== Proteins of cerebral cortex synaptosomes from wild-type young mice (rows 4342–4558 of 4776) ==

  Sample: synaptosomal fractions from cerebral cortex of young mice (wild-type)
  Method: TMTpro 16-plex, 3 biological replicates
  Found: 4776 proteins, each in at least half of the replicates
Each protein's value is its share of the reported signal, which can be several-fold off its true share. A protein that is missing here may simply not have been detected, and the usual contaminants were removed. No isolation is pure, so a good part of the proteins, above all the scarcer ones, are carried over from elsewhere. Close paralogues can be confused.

  Synaptic vesicular amine transporter (Slc18a2) — 10 ppm
  Poly(ADP-ribose) glycohydrolase (Parg) — 10 ppm
  Coiled-coil and C2 domain-containing protein 1B (Cc2d1b) — 10 ppm
  Peptide-N(4)-(N-acetyl-beta-glucosaminyl)asparagine amidase (Ngly1) — 10 ppm
  Reticulophagy regulator 1 (Retreg1) — 9.9 ppm
  Alpha-1,2-mannosyltransferase ALG9 (Alg9) — 9.9 ppm
  Cullin-9 (Cul9) — 9.9 ppm
  Vesicular glutamate transporter 3 (Slc17a8) — 9.9 ppm
  Neurensin-1 (Nrsn1) — 9.9 ppm
  YTH domain-containing family protein 3 (Ythdf3) — 9.9 ppm
  Inactive tyrosine-protein kinase 7 (Ptk7) — 9.9 ppm
  Receptor-binding cancer antigen expressed on SiSo cells (Ebag9) — 9.9 ppm
  Rho guanine nucleotide exchange factor 28 (Arhgef28) — 9.8 ppm
  Ferritin light chain 1 (Ftl1) — 9.8 ppm
  Chloride intracellular channel protein 6 (Clic6) — 9.8 ppm
  Solute carrier family 15 member 4 (Slc15a4) — 9.8 ppm
  Small ribosomal subunit protein eS17 (Rps17) — 9.8 ppm
  N-alpha-acetyltransferase 30 (Naa30) — 9.8 ppm
  Bifunctional methylenetetrahydrofolate dehydrogenase/cyclohydrolase 2, mitochondrial (Mthfd2l) — 9.8 ppm
  Cerebellin-2 (Cbln2) — 9.7 ppm
  Calsenilin (Kcnip3) — 9.7 ppm
  DENN domain-containing protein 11 (Dennd11) — 9.7 ppm
  Lipoyl synthase, mitochondrial (Lias) — 9.6 ppm
  Iron-sulfur cluster assembly 1 homolog, mitochondrial (Isca1) — 9.6 ppm
  Tumor necrosis factor alpha-induced protein 8-like protein 3 (Tnfaip8l3) — 9.6 ppm
  TBC1 domain family member 1 (Tbc1d1) — 9.6 ppm
  Multidrug resistance-associated protein 1 (Abcc1) — 9.6 ppm
  E3 ubiquitin-protein ligase Praja-2 (Pja2) — 9.6 ppm
  Cell adhesion molecule DSCAML1 (Dscaml1) — 9.6 ppm
  AP-1 complex subunit sigma-2 (Ap1s2) — 9.5 ppm
  DBF4-type zinc finger-containing protein 2 homolog (Zdbf2) — 9.5 ppm
  V-type proton ATPase 116 kDa subunit a 2 (Atp6v0a2) — 9.5 ppm
  Eukaryotic translation initiation factor 2D (Eif2d) — 9.5 ppm
  Putative divalent cation/proton antiporter TMEM165 (Tmem165) — 9.5 ppm
  Transmembrane protein 100 (Tmem100) — 9.5 ppm
  Galactosylgalactosylxylosylprotein 3-beta-glucuronosyltransferase 1 (B3gat1) — 9.5 ppm
  Basal cell adhesion molecule (Bcam) — 9.5 ppm
  SUN domain-containing ossification factor (Suco) — 9.4 ppm
  Exosome complex component RRP45 (Exosc9) — 9.4 ppm
  Anoctamin-10 (Ano10) — 9.4 ppm
  Interleukin enhancer-binding factor 3 (Ilf3) — 9.4 ppm
  SLIT-ROBO Rho GTPase-activating protein 1 (Srgap1) — 9.4 ppm
  Ras-associating and dilute domain-containing protein (Radil) — 9.3 ppm
  Iron-sulfur cluster transfer protein NUBPL (Nubpl) — 9.3 ppm
  Centrosomal protein of 131 kDa (Cep131) — 9.3 ppm
  Zinc-regulated GTPase metalloprotein activator 1 (Zng1) — 9.3 ppm
  Neurotensin receptor type 2 (Ntsr2) — 9.2 ppm
  Small ribosomal subunit protein eS19 (Rps19) — 9.2 ppm
  Neuronal acetylcholine receptor subunit beta-2 (Chrnb2) — 9.2 ppm
  Putative protein-lysine deacylase ABHD14B (Abhd14b) — 9.2 ppm
  Neuronal tyrosine-phosphorylated phosphoinositide-3-kinase adapter 2 (Nyap2) — 9.2 ppm
  D-aminoacyl-tRNA deacylase 2 (Dtd2) — 9.2 ppm
  Dopamine beta-hydroxylase (Dbh) — 9.2 ppm
  UBX domain-containing protein 2B (Ubxn2b) — 9.2 ppm
  Double zinc ribbon and ankyrin repeat-containing protein 1 (Dzank1) — 9.1 ppm
  Nonsense-mediated mRNA decay factor SMG7 (Smg7) — 9.1 ppm
  WD repeat-containing protein 41 (Wdr41) — 9.1 ppm
  Parvalbumin alpha (Pvalb) — 9.1 ppm
  Integrin beta-5 (Itgb5) — 9.1 ppm
  DDB1- and CUL4-associated factor 8 (Dcaf8) — 9.1 ppm
  Snurportin-1 (Snupn) — 9.1 ppm
  TRAF3-interacting protein 1 (Traf3ip1) — 9.1 ppm
  Myotubularin (Mtm1) — 9 ppm
  Geranylgeranyl pyrophosphate synthase (Ggps1) — 9 ppm
  Endosome/lysosome-associated apoptosis and autophagy regulator 1 (Elapor1) — 9 ppm
  TBC1 domain family member 8B (Tbc1d8b) — 9 ppm
  U6 snRNA-associated Sm-like protein LSm2 (Lsm2) — 9 ppm
  F-box only protein 42 (Fbxo42) — 8.9 ppm
  DNA topoisomerase 3-beta-1 (Top3b) — 8.9 ppm
  Arginine-hydroxylase NDUFAF5, mitochondrial (Ndufaf5) — 8.9 ppm
  Vacuolar ATPase assembly protein VMA22 (Vma22) — 8.9 ppm
  Endothelin-converting enzyme 1 (Ece1) — 8.9 ppm
  Polypeptide N-acetylgalactosaminyltransferase 1 (Galnt1) — 8.9 ppm
  Serine/threonine-protein kinase ULK2 (Ulk2) — 8.8 ppm
  Heat shock 70 kDa protein 14 (Hspa14) — 8.8 ppm
  Nocturnin (Noct) — 8.8 ppm
  Probable ATP-dependent RNA helicase DDX28 (Ddx28) — 8.8 ppm
  Vezatin (Vezt) — 8.8 ppm
  Mitochondrial ribosome-associated GTPase 1 (Mtg1) — 8.8 ppm
  Transmembrane protein 59 (Tmem59) — 8.8 ppm
  Synaptojanin-2 (Synj2) — 8.8 ppm
  N-acyl-phosphatidylethanolamine-hydrolyzing phospholipase D (Napepld) — 8.8 ppm
  Coiled-coil domain-containing protein 186 (Ccdc186) — 8.7 ppm
  Non-receptor tyrosine-protein kinase TYK2 (Tyk2/Jak1) — 8.7 ppm
  Splicing factor 3B subunit 3 (Sf3b3) — 8.7 ppm
  La-related protein 4B (Larp4b) — 8.7 ppm
  Galactose-1-phosphate uridylyltransferase (Galt) — 8.6 ppm
  F-box only protein 3 (Fbxo3) — 8.6 ppm
  Histone-binding protein RBBP7 (Rbbp7) — 8.6 ppm
  Signal peptide peptidase-like 2B (Sppl2b) — 8.5 ppm
  Lysophospholipase-like protein 1 (Lyplal1) — 8.5 ppm
  WD repeat-containing protein 35 (Wdr35) — 8.5 ppm
  Multiple epidermal growth factor-like domains protein 8 (Megf8) — 8.5 ppm
  Zinc finger RNA-binding protein (Zfr) — 8.5 ppm
  Glycosaminoglycan xylosylkinase (Fam20b) — 8.5 ppm
  Heterogeneous nuclear ribonucleoprotein U-like protein 1 (Hnrnpul1) — 8.5 ppm
  Alpha-galactosidase A (Gla) — 8.5 ppm
  Golgi integral membrane protein 4 (Golim4) — 8.4 ppm
  Ubiquilin-4 (Ubqln4) — 8.4 ppm
  Phosphatidylinositol 4,5-bisphosphate 3-kinase catalytic subunit beta isoform (Pik3cb) — 8.4 ppm
  Muscular LMNA-interacting protein (Mlip) — 8.4 ppm
  E3 ubiquitin-protein ligase DZIP3 (Dzip3) — 8.3 ppm
  Cytochrome P450 4F3 (Cyp4f3) — 8.3 ppm
  WD and tetratricopeptide repeats protein 1 (Wdtc1) — 8.3 ppm
  Bcl-2-like protein 1 (Bcl2l1) — 8.3 ppm
  Peptidyl-prolyl cis-trans isomerase FKBP2 (Fkbp2) — 8.3 ppm
  Annexin A1 (Anxa1) — 8.3 ppm
  Inositol hexakisphosphate and diphosphoinositol-pentakisphosphate kinase 2 (Ppip5k2) — 8.3 ppm
  Probable D-lactate dehydrogenase, mitochondrial (Ldhd) — 8.2 ppm
  RNA cytosine C(5)-methyltransferase NSUN2 (Nsun2) — 8.2 ppm
  Spermatogenesis-associated serine-rich protein 2 (Spats2) — 8.2 ppm
  TBC1 domain family member 22A (Tbc1d22a) — 8.2 ppm
  E3 ubiquitin-protein ligase ARIH2 (Arih2) — 8.2 ppm
  V-set and transmembrane domain-containing protein 2B (Vstm2b) — 8.2 ppm
  Myelin protein zero-like protein 1 (Mpzl1) — 8.2 ppm
  Proton-associated sugar transporter A (Slc45a1) — 8.2 ppm
  AP-4 complex accessory subunit RUSC2 (Rusc2) — 8.2 ppm
  ER degradation-enhancing alpha-mannosidase-like protein 3 (Edem3) — 8.2 ppm
  Protein GPR107 (Gpr107) — 8.2 ppm
  Fibroblast growth factor receptor 3 (Fgfr3) — 8.2 ppm
  Ras-related protein Rab-13 (Rab13) — 8.2 ppm
  Transmembrane protein 120A (Tmem120a) — 8.1 ppm
  Volume-regulated anion channel subunit LRRC8D (Lrrc8d) — 8.1 ppm
  Serine/threonine-protein kinase 38 (Stk38) — 8.1 ppm
  Haloacid dehalogenase-like hydrolase domain-containing 5 (Hdhd5) — 8.1 ppm
  Podoplanin (Pdpn) — 8.1 ppm
  Synaptotagmin-like protein 5 (Sytl5) — 8.1 ppm
  UPF0696 protein C11orf68 homolog (Bles03) — 8 ppm
  Neural proliferation differentiation and control protein 1 (Npdc1) — 8 ppm
  Sterile alpha motif domain-containing protein 14 (Samd14) — 8 ppm
  Ubiquitin-associated domain-containing protein 1 (Ubac1) — 8 ppm
  Translocon-associated protein subunit delta (Ssr4) — 8 ppm
  Thioredoxin domain-containing protein 9 (Txndc9) — 8 ppm
  Ataxin-3 (Atxn3) — 8 ppm
  Protein misato homolog 1 (Msto1) — 7.9 ppm
  Transmembrane protein 229A (Tmem229a) — 7.9 ppm
  Intraflagellar transport protein 22 homolog (Ift22) — 7.9 ppm
  Cytosolic iron-sulfur assembly component 3 (Ciao3) — 7.9 ppm
  Microsomal triglyceride transfer protein large subunit (Mttp) — 7.9 ppm
  UV excision repair protein RAD23 homolog A (Rad23a) — 7.9 ppm
  NALCN channel auxiliary factor 1 (Nalf1) — 7.9 ppm
  Phospholipid-transporting ATPase 11C (Atp11c) — 7.9 ppm
  RING finger and SPRY domain-containing protein 1 (Rspry1) — 7.8 ppm
  Peroxisomal 2,4-dienoyl-CoA reductase [(3E)-enoyl-CoA-producing] (Decr2) — 7.8 ppm
  Dixin (Dixdc1) — 7.8 ppm
  Protein kinase C iota type (Prkci) — 7.7 ppm
  U7 snRNA-associated Sm-like protein LSm11 (Lsm11) — 7.7 ppm
  Alpha/beta hydrolase domain-containing protein 17C (Abhd17c/Abhd17a) — 7.7 ppm
  E3 ubiquitin ligase Rnf157 (Rnf157) — 7.7 ppm
  Mitogen-activated protein kinase 7 (Mapk7) — 7.7 ppm
  Cytochrome P450 7B1 (Cyp7b1) — 7.7 ppm
  Serine/threonine-protein kinase Nek9 (Nek9) — 7.7 ppm
  Selenide, water dikinase 1 (Sephs1) — 7.7 ppm
  Retinoid-inducible serine carboxypeptidase (Scpep1) — 7.6 ppm
  Mitochondrial intermediate peptidase (Mipep) — 7.6 ppm
  Glutathione S-transferase Mu 7 (Gstm7) — 7.6 ppm
  Protrudin (Zfyve27) — 7.6 ppm
  DnaJ homolog subfamily C member 2 (Dnajc2) — 7.5 ppm
  Putative ATP-dependent RNA helicase DHX57 (Dhx57) — 7.5 ppm
  Parathymosin (Ptms) — 7.5 ppm
  Phospholipid phosphatase 4 (Plpp4) — 7.5 ppm
  Alpha-mannosidase 2x (Man2a2) — 7.5 ppm
  Protein unc-13 homolog B (Unc13b) — 7.5 ppm
  Peripheral-type benzodiazepine receptor-associated protein 1 (Tspoap1) — 7.5 ppm
  Inactive tyrosine-protein kinase PRAG1 (Prag1) — 7.5 ppm
  Protein CASC3 (Casc3) — 7.5 ppm
  Protocadherin-16 (Dchs1) — 7.5 ppm
  Aminopeptidase N (Anpep) — 7.5 ppm
  Proteasome activator complex subunit 3 (Psme3) — 7.4 ppm
  SH2 domain-containing adapter protein B (Shb) — 7.4 ppm
  Leukocyte-associated immunoglobulin-like receptor 1 (Lair1) — 7.4 ppm
  Solute carrier family 2, facilitated glucose transporter member 6 (Slc2a6) — 7.4 ppm
  Protein argonaute-3 (Ago3) — 7.4 ppm
  Armadillo-like helical domain-containing protein 3 (Armh3) — 7.4 ppm
  Protein unc-45 homolog A (Unc45a) — 7.3 ppm
  E3 ubiquitin-protein ligase UBR1 (Ubr1) — 7.3 ppm
  Leucine-rich repeat transmembrane protein FLRT1 (Flrt1) — 7.3 ppm
  Dipeptidyl peptidase 1 (Ctsc) — 7.3 ppm
  Peroxisomal biogenesis factor 3 (Pex3) — 7.2 ppm
  Ubiquitin-conjugating enzyme E2 J2 (Ube2j2) — 7.2 ppm
  Growth arrest-specific protein 6 (Gas6) — 7.2 ppm
  Beta-arrestin-2 (Arrb2) — 7.2 ppm
  Extended synaptotagmin-1 (Esyt1) — 7.1 ppm
  Isoamyl acetate-hydrolyzing esterase 1 homolog (Iah1) — 7.1 ppm
  LEM domain-containing protein 2 (Lemd2) — 7 ppm
  Ubiquitin-conjugating enzyme E2 E1 (Ube2e1/Ube2e2) — 7 ppm
  Probable peptidyl-tRNA hydrolase (Ptrh1) — 7 ppm
  Extracellular sulfatase Sulf-2 (Sulf2) — 7 ppm
  Tubulin-specific chaperone cofactor E-like protein (Tbcel) — 7 ppm
  Serrate RNA effector molecule homolog (Srrt) — 6.9 ppm
  Chromogranin-A (Chga) — 6.9 ppm
  Host cell factor 1 (Hcfc1) — 6.9 ppm
  Alpha-parvin (Parva) — 6.9 ppm
  Tyrosine-protein phosphatase non-receptor type 6 (Ptpn6) — 6.9 ppm
  Ankyrin repeat domain-containing protein 13D (Ankrd13d) — 6.9 ppm
  Centromere-associated protein E (Cenpe) — 6.8 ppm
  SH3 domain-binding glutamic acid-rich-like protein 2 (Sh3bgrl2) — 6.8 ppm
  Syntaxin-2 (Stx2) — 6.8 ppm
  Protein FAM163B (Fam163b) — 6.8 ppm
  Telomerase-binding protein EST1A (Smg6) — 6.8 ppm
  Pirin (Pir) — 6.8 ppm
  Elongator complex protein 2 (Elp2) — 6.8 ppm
  Arf-GAP with Rho-GAP domain, ANK repeat and PH domain-containing protein 2 (Arap2) — 6.7 ppm
  Leucine-rich repeat and calponin homology domain-containing protein 2 (Lrch2) — 6.7 ppm
  Immunoglobulin-binding protein 1 (Igbp1) — 6.7 ppm
  BAI1-associated protein 3 (Baiap3) — 6.7 ppm
  Ribosomal protein S6 kinase alpha-3 (Rps6ka3) — 6.7 ppm
  Agrin (Agrn) — 6.6 ppm
  Baculoviral IAP repeat-containing protein 2 (Birc2) — 6.6 ppm
  5-cytosine rRNA methyltransferase NSUN4 (Nsun4) — 6.6 ppm
  Long-chain fatty acid transport protein 2 (Slc27a2) — 6.6 ppm
  Protein tyrosine phosphatase domain-containing protein 1 (Ptpdc1) — 6.6 ppm
  Leucine-rich repeat and calponin homology domain-containing protein 1 (Lrch1) — 6.6 ppm
  Calmodulin-binding transcription activator 2 (Camta2) — 6.6 ppm
  BTB/POZ domain-containing protein 10 (Btbd10) — 6.5 ppm
  CST complex subunit CTC1 (Ctc1) — 6.5 ppm
  Anion exchange protein 2 (Slc4a2) — 6.5 ppm